## Plasmodium falciparum PF3D7_1205300 Plasmodium RESA N-terminal domain-containing protein [A0A143ZZL4]

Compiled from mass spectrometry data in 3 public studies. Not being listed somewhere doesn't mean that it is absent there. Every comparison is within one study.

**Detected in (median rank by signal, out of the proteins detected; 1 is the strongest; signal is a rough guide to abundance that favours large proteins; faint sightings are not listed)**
asexual blood stage (Plasmodium falciparum with Homo sapiens) | rank 2900 of 5900 (1 study)
cultured cells | rank 2500 of 3900 (2 studies, 2400 to 2600)
gametocytes | rank 2600 of 4300 (1 study)